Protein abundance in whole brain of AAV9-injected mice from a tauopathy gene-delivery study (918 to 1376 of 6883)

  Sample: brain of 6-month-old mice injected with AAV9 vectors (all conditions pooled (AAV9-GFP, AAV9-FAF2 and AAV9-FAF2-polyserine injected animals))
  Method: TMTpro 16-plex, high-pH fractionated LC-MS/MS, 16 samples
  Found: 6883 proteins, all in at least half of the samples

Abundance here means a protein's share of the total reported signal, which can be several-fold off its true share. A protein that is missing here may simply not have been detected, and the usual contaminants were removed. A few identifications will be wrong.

  Smarcc2 – SWI/SNF complex subunit SMARCC2	0.027%
  Eif2s3x – Eukaryotic translation initiation factor 2 subunit 3, X-linked	0.027%
  Gnb1 – Guanine nucleotide-binding protein G(I)/G(S)/G(T) subunit beta-1	0.027%
  Eftud2 – 116 kDa U5 small nuclear ribonucleoprotein component	0.027%
  Pdxk – Pyridoxal kinase	0.027%
  Grin2b – Glutamate receptor ionotropic, NMDA 2B	0.027%
  Grm1 – Metabotropic glutamate receptor 1	0.027%
  Ndrg1 – Protein NDRG1	0.027%
  Ptges3 – Prostaglandin E synthase 3	0.027%
  Wasf1 – Actin-binding protein WASF1	0.026%
  Opcml – Opioid binding protein/cell adhesion molecule-like	0.026%
  Camsap2 – Calmodulin-regulated spectrin-associated protein 2	0.026%
  Ranbp1 – Ran-specific GTPase-activating protein	0.026%
  Skp1 – S-phase kinase-associated protein 1	0.026%
  Pip4k2a – Phosphatidylinositol 5-phosphate 4-kinase type-2 alpha	0.026%
  Lrpap1 – Alpha-2-macroglobulin receptor-associated protein	0.026%
  Ran – GTP-binding nuclear protein Ran	0.026%
  Gad1 – Glutamate decarboxylase 1	0.026%
  Hspa2 – Heat shock-related 70 kDa protein 2	0.026%
  Bag6 – Large proline-rich protein BAG6	0.026%
  Mthfd1l – Monofunctional C1-tetrahydrofolate synthase, mitochondrial	0.026%
  Sipa1l1 – Signal-induced proliferation-associated 1-like protein 1	0.026%
  Eif5a – Eukaryotic translation initiation factor 5A-1	0.026%
  Plcl2 – Inactive phospholipase C-like protein 2	0.026%
  Ndufb9 – NADH dehydrogenase [ubiquinone] 1 beta subcomplex subunit 9	0.026%
  Hapln2 – Hyaluronan and proteoglycan link protein 2	0.026%
  Smc3 – Structural maintenance of chromosomes protein 3	0.026%
  Ppib – Peptidyl-prolyl cis-trans isomerase B	0.026%
  Synpo – Synaptopodin	0.026%
  Uba6 – Ubiquitin-like modifier-activating enzyme 6	0.026%
  Purb – Transcriptional regulator protein Pur-beta	0.026%
  Rpl10a – Large ribosomal subunit protein uL1	0.026%
  Gm49804 – diphosphoinositol-polyphosphate diphosphatase	0.026%
  Dnajc11 – DnaJ homolog subfamily C member 11	0.026%
  Arpc4 – Actin-related protein 2/3 complex subunit 4	0.026%
  Sugt1 – Protein SGT1 homolog	0.026%
  Trap1 – Heat shock protein 75 kDa, mitochondrial	0.026%
  Ivd – Isovaleryl-CoA dehydrogenase, mitochondrial	0.026%
  Csnk2b – Casein kinase II subunit beta	0.026%
  Kif3b – Kinesin-like protein KIF3B	0.026%
  Cadm2 – Cell adhesion molecule 2	0.026%
  Suclg2 – Succinate--CoA ligase [GDP-forming] subunit beta, mitochondrial	0.026%
  Mtch1 – Mitochondrial carrier homolog 1	0.026%
  Adam23 – Disintegrin and metalloproteinase domain-containing protein 23	0.026%
  Inpp5a – Inositol polyphosphate-5-phosphatase A	0.025%
  Sf3b3 – Splicing factor 3B subunit 3	0.025%
  Actn2 – Alpha-actinin-2	0.025%
  Cmpk1 – UMP-CMP kinase	0.025%
  Gsta4 – Glutathione S-transferase A4	0.025%
  Adam22 – A disintegrin and metallopeptidase domain 22	0.025%
  Crym – Ketimine reductase mu-crystallin	0.025%
  Rapgef2 – Rap guanine nucleotide exchange factor 2	0.025%
  Cdv3 – Protein CDV3	0.025%
  Mif – Macrophage migration inhibitory factor	0.025%
  Serbp1 – SERPINE1 mRNA-binding protein 1	0.025%
  Septin2 – Septin-2	0.025%
  Ndufs8 – NADH dehydrogenase [ubiquinone] iron-sulfur protein 8, mitochondrial	0.025%
  Rpl15 – Large ribosomal subunit protein eL15	0.025%
  Dnaja1 – DnaJ homolog subfamily A member 1	0.025%
  Gltp – Glycolipid transfer protein	0.025%
  Atg2b – Autophagy-related protein 2 homolog B	0.025%
  Ctbp1 – C-terminal-binding protein 1	0.025%
  Cnot1 – CCR4-NOT transcription complex subunit 1	0.025%
  Cltb – Clathrin light chain B	0.025%
  Anln – Anillin	0.025%
  Cep170 – Centrosomal protein of 170 kDa	0.025%
  Crkl – Crk-like protein	0.025%
  Slc6a1 – Sodium- and chloride-dependent GABA transporter 1	0.025%
  Map7d1 – MAP7 domain-containing protein 1	0.025%
  Scai – Protein SCAI	0.025%
  Trim3 – Tripartite motif-containing protein 3	0.025%
  Rps19 – Small ribosomal subunit protein eS19	0.025%
  Srsf1 – Serine/arginine-rich splicing factor 1	0.025%
  Ppp2r5d – Serine/threonine-protein phosphatase 2A 56 kDa regulatory subunit	0.025%
  Gpd1l – Glycerol-3-phosphate dehydrogenase 1-like protein	0.025%
  Ndufb4 – NADH dehydrogenase [ubiquinone] 1 beta subcomplex subunit 4	0.025%
  App – Amyloid-beta precursor protein	0.025%
  Prrc2c – Protein PRRC2C	0.025%
  Me3 – NADP-dependent malic enzyme, mitochondrial	0.025%
  Wdr37 – WD repeat-containing protein 37	0.025%
  Gucy1b1 – Guanylate cyclase soluble subunit beta-1	0.025%
  Ensa – Alpha-endosulfine	0.025%
  Akap5 – A-kinase anchor protein 5	0.025%
  Hibch – 3-hydroxyisobutyryl-CoA hydrolase, mitochondrial	0.025%
  Nipsnap1 – Protein NipSnap homolog 1	0.025%
  Omg – Oligodendrocyte-myelin glycoprotein	0.025%
  Strap – Serine-threonine kinase receptor-associated protein	0.025%
  Prepl – Prolyl endopeptidase-like	0.025%
  Rps6ka1 – Ribosomal protein S6 kinase alpha-1	0.025%
  Dclk2 – Serine/threonine-protein kinase DCLK2	0.025%
  Psma7 – Proteasome subunit alpha type-7	0.025%
  Upf1 – Regulator of nonsense transcripts 1	0.024%
  Ahcyl2 – Putative adenosylhomocysteinase 3	0.024%
  Erlin2 – Erlin-2	0.024%
  Tars1 – Threonine--tRNA ligase 1, cytoplasmic	0.024%
  Srsf3 – Serine/arginine-rich splicing factor 3	0.024%
  Anks1b – Ankyrin repeat and sterile alpha motif domain-containing protein 1B	0.024%
  Lrrc7 – Leucine-rich repeat-containing protein 7	0.024%
  Psmd13 – 26S proteasome non-ATPase regulatory subunit 13	0.024%
  Appl1 – DCC-interacting protein 13-alpha	0.024%
  Wars1 – Tryptophan--tRNA ligase, cytoplasmic	0.024%
  Crocc – Rootletin	0.024%
  Ndufa8 – NADH dehydrogenase [ubiquinone] 1 alpha subcomplex subunit 8	0.024%
  Habp4 – Intracellular hyaluronan-binding protein 4	0.024%
  Fsd1 – Fibronectin type III and SPRY domain-containing protein 1	0.024%
  Acot9/Acot10 – Acyl-coenzyme A thioesterase 9, mitochondrial	0.024%
  Hmox2 – Heme oxygenase 2	0.024%
  Mycbp2 – E3 ubiquitin-protein ligase MYCBP2	0.024%
  Hpcal4 – Hippocalcin-like protein 4	0.024%
  Psmb2 – Proteasome subunit beta type-2	0.024%
  Wnk2 – Serine/threonine-protein kinase WNK2	0.024%
  Fech – Ferrochelatase, mitochondrial	0.024%
  Hsd17b4 – Peroxisomal multifunctional enzyme type 2	0.024%
  Dlgap1 – Disks large-associated protein 1	0.024%
  Ptpa – Serine/threonine-protein phosphatase 2A activator	0.024%
  Tecr – Very-long-chain enoyl-CoA reductase	0.024%
  Ndufa13 – NADH dehydrogenase [ubiquinone] 1 alpha subcomplex subunit 13	0.024%
  Arpc5 – Actin-related protein 2/3 complex subunit 5	0.024%
  Rnh1 – Ribonuclease inhibitor	0.024%
  Snx27 – Sorting nexin-27	0.024%
  Rnpep – Aminopeptidase B	0.024%
  Xpo7 – Exportin-7	0.024%
  Lgals1 – Galectin-1	0.024%
  Eif4g2 – Eukaryotic translation initiation factor 4 gamma 2	0.024%
  Eif2s1 – Eukaryotic translation initiation factor 2 subunit 1	0.024%
  Slc17a7 – Vesicular glutamate transporter 1	0.024%
  Gdap1l1 – Ganglioside-induced differentiation-associated protein 1-like 1	0.024%
  Myo1b – Unconventional myosin-Ib	0.024%
  Mfn2 – Mitofusin-2	0.024%
  Pdxp – Chronophin	0.024%
  Aldh1a1/Aldh1a7 – Aldehyde dehydrogenase 1A1	0.024%
  Gnaq – Guanine nucleotide-binding protein G(q) subunit alpha	0.024%
  Cryab – Alpha-crystallin B chain	0.024%
  Crk – Adapter molecule crk	0.024%
  Chd4 – Chromodomain-helicase-DNA-binding protein 4	0.024%
  Trim28 – Transcription intermediary factor 1-beta	0.024%
  Gja1 – Gap junction alpha-1 protein	0.024%
  Cadps2 – Calcium-dependent secretion activator 2	0.024%
  Acsf2 – Medium-chain acyl-CoA ligase ACSF2, mitochondrial	0.024%
  Ndufa6 – NADH dehydrogenase [ubiquinone] 1 alpha subcomplex subunit 6	0.024%
  Acin1 – Apoptotic chromatin condensation inducer in the nucleus	0.024%
  Dnajc7 – DnaJ homolog subfamily C member 7	0.023%
  Pex5l – PEX5-related protein	0.023%
  Homer3 – Homer protein homolog 3	0.023%
  Eef1d – Elongation factor 1-delta	0.023%
  Tmsb4x – Thymosin beta-4	0.023%
  Cotl1 – Coactosin-like protein	0.023%
  Cask – Peripheral plasma membrane protein CASK	0.023%
  Rala – Ras-related protein Ral-A	0.023%
  Eif5 – Eukaryotic translation initiation factor 5	0.023%
  Flot1 – Flotillin-1	0.023%
  Pcsk1n – ProSAAS	0.023%
  Gripap1 – GRIP1-associated protein 1	0.023%
  Cox7a2 – Cytochrome c oxidase subunit 7A2, mitochondrial	0.023%
  Sncg – Gamma-synuclein	0.023%
  Lasp1 – LIM and SH3 domain protein 1	0.023%
  Tmem30a – Cell cycle control protein 50A	0.023%
  Hnrnpul1 – Heterogeneous nuclear ribonucleoprotein U-like protein 1	0.023%
  Gk – Glycerol kinase	0.023%
  Top1 – DNA topoisomerase 1	0.023%
  Grin1 – Glutamate receptor ionotropic, NMDA 1	0.023%
  Vps51 – Vacuolar protein sorting-associated protein 51 homolog	0.023%
  Fkbp1a – Peptidyl-prolyl cis-trans isomerase FKBP1A	0.023%
  Prpf19 – Pre-mRNA-processing factor 19	0.023%
  Gtf2i – General transcription factor II-I	0.023%
  Phkb – Phosphorylase b kinase regulatory subunit beta	0.023%
  Snx1 – Sorting nexin-1	0.023%
  Sh3glb2 – Endophilin-B2	0.023%
  Dip2a – Disco-interacting protein 2 homolog A	0.023%
  Prep – Prolyl endopeptidase	0.023%
  Grk2 – Beta-adrenergic receptor kinase 1	0.023%
  Cul2 – Cullin-2	0.023%
  Prkar2b – cAMP-dependent protein kinase type II-beta regulatory subunit	0.023%
  Stxbp5l – Syntaxin-binding protein 5-like	0.023%
  Golgb1 – Golgin B1	0.023%
  Coro1b – Coronin-1B	0.023%
  Ndufs7 – NADH dehydrogenase [ubiquinone] iron-sulfur protein 7, mitochondrial	0.023%
  Dynll2 – Dynein light chain 2, cytoplasmic	0.023%
  Mccc1 – Methylcrotonoyl-CoA carboxylase subunit alpha, mitochondrial	0.023%
  Stx1a – Syntaxin-1A	0.023%
  Rpsa – Small ribosomal subunit protein uS2	0.023%
  Pin1 – Peptidyl-prolyl cis-trans isomerase NIMA-interacting 1	0.023%
  Lztfl1 – Leucine zipper transcription factor-like protein 1	0.023%
  Wdr48 – WD repeat-containing protein 48	0.023%
  Vcpip1 – Deubiquitinating protein VCPIP1	0.023%
  Gclc – Glutamate--cysteine ligase catalytic subunit	0.023%
  Ppm1a – Protein phosphatase 1A	0.023%
  Bpnt1 – 3'(2'),5'-bisphosphate nucleotidase 1	0.023%
  Ddx6 – Probable ATP-dependent RNA helicase DDX6	0.023%
  Inpp1 – Inositol polyphosphate 1-phosphatase	0.023%
  Ide – Insulin-degrading enzyme	0.023%
  Rpl8 – Large ribosomal subunit protein uL2	0.023%
  Adss1 – Adenylosuccinate synthetase isozyme 1	0.022%
  Hsd17b12 – Very-long-chain 3-oxoacyl-CoA reductase	0.022%
  Phyhip – Phytanoyl-CoA hydroxylase-interacting protein	0.022%
  Sos1 – Son of sevenless homolog 1	0.022%
  Rplp0 – Large ribosomal subunit protein uL10	0.022%
  Txn – Thioredoxin	0.022%
  Rab5a – Ras-related protein Rab-5A	0.022%
  Atp6v1d – V-type proton ATPase subunit D	0.022%
  Septin8 – Septin-8	0.022%
  Sec24c – SEC24 homolog C, COPII coat complex component	0.022%
  Bphl – Serine hydrolase BPHL	0.022%
  Ndufs4 – NADH dehydrogenase [ubiquinone] iron-sulfur protein 4, mitochondrial	0.022%
  Ppp1cb – Serine/threonine-protein phosphatase PP1-beta catalytic subunit	0.022%
  Relch – RAB11-binding protein RELCH	0.022%
  Pdk3 – [Pyruvate dehydrogenase (acetyl-transferring)] kinase isozyme 3, mitochondrial	0.022%
  Nid1 – Nidogen-1	0.022%
  Syt2 – Synaptotagmin-2	0.022%
  Tra2b – Transformer-2 protein homolog beta	0.022%
  Cad – Multifunctional protein CAD	0.022%
  Pacsin2 – Protein kinase C and casein kinase substrate in neurons protein 2	0.022%
  Gak – Cyclin-G-associated kinase	0.022%
  Eif5b – Eukaryotic translation initiation factor 5B	0.022%
  Rpl26 – Large ribosomal subunit protein uL24	0.022%
  Asap1 – Arf-GAP with SH3 domain, ANK repeat and PH domain-containing protein 1	0.022%
  Pkp4 – Plakophilin-4	0.022%
  Mapk3 – Mitogen-activated protein kinase 3	0.022%
  Cpe – Carboxypeptidase E	0.022%
  Flot2 – Flotillin-2	0.022%
  Arhgap32 – Rho GTPase-activating protein 32	0.022%
  Pccb – Propionyl-CoA carboxylase beta chain, mitochondrial	0.022%
  Abcb1a/Abcb1b – ATP-dependent translocase ABCB1	0.022%
  Ppp3cb – Serine/threonine-protein phosphatase 2B catalytic subunit beta isoform	0.022%
  Grm5 – Metabotropic glutamate receptor 5	0.022%
  Ndufc2 – NADH dehydrogenase [ubiquinone] 1 subunit C2	0.022%
  Oplah – 5-oxoprolinase	0.022%
  Dnajb1 – DnaJ homolog subfamily B member 1	0.022%
  Grm3 – Metabotropic glutamate receptor 3	0.022%
  Itsn2 – Intersectin-2	0.022%
  Ddx17 – Probable ATP-dependent RNA helicase DDX17	0.022%
  Itgav – Integrin alpha-V	0.022%
  Tnks1bp1 – 182 kDa tankyrase-1-binding protein	0.022%
  Mapk10 – Mitogen-activated protein kinase 10	0.022%
  Ckap4 – Cytoskeleton-associated protein 4	0.022%
  Pdia6 – Protein disulfide-isomerase A6	0.022%
  Mark1 – Serine/threonine-protein kinase MARK1	0.022%
  Ctsb – Cathepsin B	0.022%
  Rad23b – UV excision repair protein RAD23 homolog B	0.022%
  Ube3a – Ubiquitin-protein ligase E3A	0.022%
  Trappc8 – Trafficking protein particle complex 8	0.021%
  Aldh4a1 – Delta-1-pyrroline-5-carboxylate dehydrogenase, mitochondrial	0.021%
  Gabbr2 – Gamma-aminobutyric acid type B receptor subunit 2	0.021%
  Septin11 – Septin-11	0.021%
  Pnpt1 – Polyribonucleotide nucleotidyltransferase 1, mitochondrial	0.021%
  Cadm4 – Cell adhesion molecule 4	0.021%
  Kcna2 – Potassium voltage-gated channel subfamily A member 2	0.021%
  Gria1 – Glutamate receptor	0.021%
  Gnb5 – Guanine nucleotide-binding protein subunit beta-5	0.021%
  Nampt – Nicotinamide phosphoribosyltransferase	0.021%
  Rpl18 – Large ribosomal subunit protein eL18	0.021%
  Scamp1 – Secretory carrier-associated membrane protein 1	0.021%
  Appl2 – DCC-interacting protein 13-beta	0.021%
  Twf1 – Twinfilin-1	0.021%
  Psma6 – Proteasome subunit alpha type-6	0.021%
  G3bp2 – Ras GTPase-activating protein-binding protein 2	0.021%
  Zc2hc1a – Zinc finger C2HC domain-containing protein 1A	0.021%
  Brsk2 – Serine/threonine-protein kinase BRSK2	0.021%
  Cmas – N-acylneuraminate cytidylyltransferase	0.021%
  Tecpr1 – Tectonin beta-propeller repeat-containing protein 1	0.021%
  Cacna1a – Voltage-dependent P/Q-type calcium channel subunit alpha-1A	0.021%
  Psmd5 – 26S proteasome non-ATPase regulatory subunit 5	0.021%
  Elavl3 – ELAV-like protein 3	0.021%
  Tfrc – Transferrin receptor protein 1	0.021%
  Acyp2 – Acylphosphatase-2	0.021%
  Hnrnpdl – Heterogeneous nuclear ribonucleoprotein D-like	0.021%
  Spr – Sepiapterin reductase	0.021%
  Pcyt2 – Ethanolamine-phosphate cytidylyltransferase	0.021%
  Arhgap5 – Rho GTPase-activating protein 5	0.021%
  Slc25a1 – Tricarboxylate transport protein, mitochondrial	0.021%
  Dmtn – Dematin	0.021%
  Llgl1 – Lethal(2) giant larvae protein homolog 1	0.021%
  Dhx15 – ATP-dependent RNA helicase DHX15	0.021%
  Asah1 – Acid ceramidase	0.021%
  Camkv – CaM kinase-like vesicle-associated protein	0.021%
  Cyfip1 – Cytoplasmic FMR1-interacting protein 1	0.021%
  Eif4a3 – Eukaryotic initiation factor 4A-III	0.021%
  Pspc1 – Paraspeckle component 1	0.021%
  Nae1 – NEDD8-activating enzyme E1 regulatory subunit	0.021%
  Dock3 – Dedicator of cytokinesis protein 3	0.021%
  Hras – GTPase HRas	0.021%
  Rims1 – Regulating synaptic membrane exocytosis protein 1	0.021%
  Rab5c – Ras-related protein Rab-5C	0.021%
  Trnt1 – CCA tRNA nucleotidyltransferase 1, mitochondrial	0.021%
  Farsb – Phenylalanine--tRNA ligase beta subunit	0.021%
  Rasgrf2 – Ras-specific guanine nucleotide-releasing factor 2	0.021%
  Acot11 – Acyl-coenzyme A thioesterase 11	0.021%
  Dock9 – Dedicator of cytokinesis 9	0.021%
  Rpl10/Rpl10l – Large ribosomal subunit protein uL16	0.021%
  Thrap3 – Thyroid hormone receptor-associated protein 3	0.021%
  Ppp2r5e – Serine/threonine-protein phosphatase 2A 56 kDa regulatory subunit epsilon isoform	0.021%
  Slc25a18 – Mitochondrial glutamate carrier 2	0.021%
  Serpinb1a – Leukocyte elastase inhibitor A	0.021%
  Rab11b/Rab11a – Ras-related protein Rab-11B	0.021%
  Hars1 – Histidine--tRNA ligase, cytoplasmic	0.021%
  Exoc1 – Exocyst complex component 1	0.021%
  Sf3a1 – Splicing factor 3A subunit 1	0.021%
  Nln – Neurolysin, mitochondrial	0.021%
  Grhpr – Glyoxylate reductase/hydroxypyruvate reductase	0.021%
  Cpne6 – Copine-6	0.021%
  Daam1 – Disheveled-associated activator of morphogenesis 1	0.021%
  Rasal1 – RasGAP-activating-like protein 1	0.021%
  Rab3c – Ras-related protein Rab-3C	0.02%
  Ndufv3 – NADH:ubiquinone oxidoreductase core subunit V3	0.02%
  Gm20441 – glutathione transferase	0.02%
  Lama5 – Laminin subunit alpha-5	0.02%
  Mtpn – Myotrophin	0.02%
  Agpat3 – 1-acyl-sn-glycerol-3-phosphate acyltransferase gamma	0.02%
  Otub1 – Ubiquitin thioesterase OTUB1	0.02%
  Snap47 – Synaptosomal-associated protein 47	0.02%
  Agk – Acylglycerol kinase, mitochondrial	0.02%
  Hook3 – Protein Hook homolog 3	0.02%
  Mcu – Calcium uniporter protein, mitochondrial	0.02%
  Usp24 – Ubiquitin carboxyl-terminal hydrolase 24	0.02%
  Srsf7 – Serine/arginine-rich splicing factor 7	0.02%
  Cdk5 – Cyclin-dependent kinase 5	0.02%
  Scamp5 – Secretory carrier-associated membrane protein 5	0.02%
  Abhd16a – Phosphatidylserine lipase ABHD16A	0.02%
  Atp1b3 – Sodium/potassium-transporting ATPase subunit beta-3	0.02%
  Zfr – Zinc finger RNA-binding protein	0.02%
  Ddx46 – Probable ATP-dependent RNA helicase DDX46	0.02%
  Diras2 – GTP-binding protein Di-Ras2	0.02%
  Arhgap1 – Rho GTPase-activating protein 1	0.02%
  Dock4 – Dedicator of cytokinesis protein 4	0.02%
  Gnas – Guanine nucleotide-binding protein G(s) subunit alpha isoforms XLas	0.02%
  Selenbp1/Selenbp2 – Methanethiol oxidase	0.02%
  Copb2 – Coatomer subunit beta'	0.02%
  Efr3b – Protein EFR3 homolog B	0.02%
  Raly – RNA-binding protein Raly	0.02%
  Exoc8 – Exocyst complex component 8	0.02%
  Rpl19 – Large ribosomal subunit protein eL19	0.02%
  Fdps – Farnesyl pyrophosphate synthase	0.02%
  Actr3b – Actin-related protein 3B	0.02%
  Rpl27 – Large ribosomal subunit protein eL27	0.02%
  Tenm4 – Teneurin-4	0.02%
  Psmb5 – Proteasome subunit beta type-5	0.02%
  Mapk8ip3 – C-Jun-amino-terminal kinase-interacting protein 3	0.02%
  Camk2g – Calcium/calmodulin-dependent protein kinase type II subunit gamma	0.02%
  Calu – Calumenin	0.02%
  Wdr47 – WD repeat-containing protein 47	0.02%
  Dbnl – Drebrin-like protein	0.02%
  Ajm1 – Apical junction component 1 homolog	0.02%
  Snx6 – Sorting nexin-6	0.02%
  Cops2 – COP9 signalosome complex subunit 2	0.02%
  Atp5me – ATP synthase F(0) complex subunit e, mitochondrial	0.02%
  Rcc2 – Protein RCC2	0.02%
  Sec23a – Protein transport protein Sec23A	0.02%
  Ablim2 – Actin-binding LIM protein 2	0.02%
  Ncs1 – Neuronal calcium sensor 1	0.02%
  Pgp – Glycerol-3-phosphate phosphatase	0.02%
  Cox6a1 – Cytochrome c oxidase subunit 6A1, mitochondrial	0.02%
  Nmral1 – NmrA-like family domain-containing protein 1	0.02%
  Fnbp1 – Formin-binding protein 1	0.02%
  Pakap – PALM2-AKAP2 fusion protein	0.02%
  Oat – Ornithine aminotransferase, mitochondrial	0.02%
  Ndufa2 – NADH dehydrogenase [ubiquinone] 1 alpha subcomplex subunit 2	0.02%
  Uba2 – SUMO-activating enzyme subunit 2	0.02%
  Pdhx – Pyruvate dehydrogenase protein X component, mitochondrial	0.02%
  Rpl7 – Large ribosomal subunit protein uL30	0.02%
  Iqsec2 – IQ motif and SEC7 domain-containing protein 2	0.02%
  Cfl2 – Cofilin-2	0.02%
  Srrt – Serrate RNA effector molecule homolog	0.02%
  Syt7 – Synaptotagmin-7	0.02%
  Hdgf – Hepatoma-derived growth factor	0.02%
  Gnai1 – Guanine nucleotide-binding protein G(i) subunit alpha-1	0.019%
  Crat – Carnitine O-acetyltransferase	0.019%
  Gas7 – Growth arrest-specific protein 7	0.019%
  Sik3 – Serine/threonine-protein kinase SIK3	0.019%
  Rabgap1 – Rab GTPase-activating protein 1	0.019%
  Nucb1 – Nucleobindin-1	0.019%
  Arhgap26 – Rho GTPase-activating protein 26	0.019%
  Txnl1 – Thioredoxin-like protein 1	0.019%
  Gapvd1 – GTPase-activating protein and VPS9 domain-containing protein 1	0.019%
  Bcr – Breakpoint cluster region protein	0.019%
  Ndufb10 – NADH dehydrogenase [ubiquinone] 1 beta subcomplex subunit 10	0.019%
  Scp2 – Sterol carrier protein 2	0.019%
  Blvra – Biliverdin reductase A	0.019%
  Mag – Myelin-associated glycoprotein	0.019%
  Psmc5 – 26S proteasome regulatory subunit 8	0.019%
  Nt5dc3 – 5'-nucleotidase domain-containing protein 3	0.019%
  Ruvbl2 – RuvB-like 2	0.019%
  Snx2 – Sorting nexin-2	0.019%
  Adcy9 – Adenylate cyclase type 9	0.019%
  Fhl1 – Four and a half LIM domains protein 1	0.019%
  Atxn10 – Ataxin-10	0.019%
  Znf512 – Zinc finger protein 512	0.019%
  Ccdc6 – Coiled-coil domain-containing protein 6	0.019%
  Asns – Asparagine synthetase [glutamine-hydrolyzing]	0.019%
  Macroh2a2 – Core histone macro-H2A.2	0.019%
  Lrba – Lipopolysaccharide-responsive and beige-like anchor protein	0.019%
  Fmnl2 – Formin-like protein 2	0.019%
  Gng12 – Guanine nucleotide-binding protein G(I)/G(S)/G(O) subunit gamma-12	0.019%
  Pam – Peptidyl-glycine alpha-amidating monooxygenase	0.019%
  Grb2 – Growth factor receptor-bound protein 2	0.019%
  Ipo7 – Importin-7	0.019%
  Uqcrh – Cytochrome b-c1 complex subunit 6, mitochondrial	0.019%
  Enah – Protein enabled homolog	0.019%
  Mmut – Methylmalonyl-CoA mutase, mitochondrial	0.019%
  Aimp1 – Aminoacyl tRNA synthase complex-interacting multifunctional protein 1	0.019%
  Vps33b – Vacuolar protein sorting-associated protein 33B	0.019%
  Dlgap3 – Disks large-associated protein 3	0.019%
  Eif4a1 – Eukaryotic initiation factor 4A-I	0.019%
  Tmpo – Lamina-associated polypeptide 2, isoforms beta/delta/epsilon/gamma	0.019%
  Gria4 – Glutamate receptor	0.019%
  Rpl28 – Large ribosomal subunit protein eL28	0.019%
  Cygb – Cytoglobin	0.019%
  Acadvl – Very long-chain specific acyl-CoA dehydrogenase, mitochondrial	0.019%
  Exoc7 – Exocyst complex component 7	0.019%
  Trappc9 – Trafficking protein particle complex subunit 9	0.019%
  Kcnj10 – ATP-sensitive inward rectifier potassium channel 10	0.019%
  Psme1 – Proteasome activator complex subunit 1	0.019%
  Gnpda1 – Glucosamine-6-phosphate deaminase 1	0.019%
  Exoc5 – Exocyst complex component 5	0.019%
  Ephx1 – Epoxide hydrolase 1	0.019%
  Fubp1 – Far upstream element-binding protein 1	0.019%
  Rpl13a – Large ribosomal subunit protein uL13	0.019%
  Qars1 – Glutamine--tRNA ligase	0.019%
  Pde4b – Phosphodiesterase	0.019%
  Sec14l2 – SEC14-like protein 2	0.019%
  Hip1 – Huntingtin-interacting protein 1	0.019%
  Acan – Aggrecan core protein	0.019%
  Eif2s2 – Eukaryotic translation initiation factor 2 subunit 2	0.019%
  Camk1d – Calcium/calmodulin-dependent protein kinase type 1D	0.019%
  Nadk2 – NAD kinase 2, mitochondrial	0.019%
  Txnrd1 – Thioredoxin reductase 1, cytoplasmic	0.019%
  Erp44 – Endoplasmic reticulum resident protein 44	0.019%
  Rps13 – Small ribosomal subunit protein uS15	0.019%
  Vps18 – Vacuolar protein sorting-associated protein 18 homolog	0.019%
  Cacna2d3 – Voltage-dependent calcium channel subunit alpha-2/delta-3	0.019%
  Sfxn1 – Sideroflexin-1	0.018%
  Hexb – Beta-hexosaminidase subunit beta	0.018%
  Macrod1 – ADP-ribose glycohydrolase MACROD1	0.018%
  Kpna3 – Importin subunit alpha-4	0.018%
  Wnk1 – Serine/threonine-protein kinase WNK1	0.018%
  Rpl27a – Large ribosomal subunit protein uL15	0.018%
  Psmd12 – 26S proteasome non-ATPase regulatory subunit 12	0.018%
  Atg7 – Ubiquitin-like modifier-activating enzyme ATG7	0.018%
  Strn – Striatin	0.018%
  Hibadh – 3-hydroxyisobutyrate dehydrogenase, mitochondrial	0.018%
  Limch1 – LIM and calponin homology domains-containing protein 1	0.018%
  Bclaf1 – Bcl-2-associated transcription factor 1	0.018%
  Adk – Adenosine kinase	0.018%
  Srp72 – Signal recognition particle subunit SRP72	0.018%
  Hcn1 – Potassium/sodium hyperpolarization-activated cyclic nucleotide-gated channel 1	0.018%
  Rap1gap – Rap1 GTPase-activating protein 1	0.018%
  Hsd17b10 – 3-hydroxyacyl-CoA dehydrogenase type-2	0.018%
  Mpc2 – Mitochondrial pyruvate carrier 2	0.018%
  Snx12 – Sorting nexin-12	0.018%
  Cpt1a – Carnitine O-palmitoyltransferase 1, liver isoform	0.018%
  Aifm3 – Apoptosis-inducing factor 3	0.018%
  Mug1/Mug2 – Murinoglobulin-1	0.018%
  Ptpra – Receptor-type tyrosine-protein phosphatase alpha	0.018%
  Ddx19a – ATP-dependent RNA helicase DDX19A	0.018%
  Abce1 – ATP-binding cassette sub-family E member 1	0.018%
  Rab10 – Ras-related protein Rab-10	0.018%
  Vps50 – Syndetin	0.018%
  Ppp1r9b – Neurabin-2	0.018%
  Ndufs6 – NADH dehydrogenase [ubiquinone] iron-sulfur protein 6, mitochondrial	0.018%
  Dtna – Dystrobrevin alpha	0.018%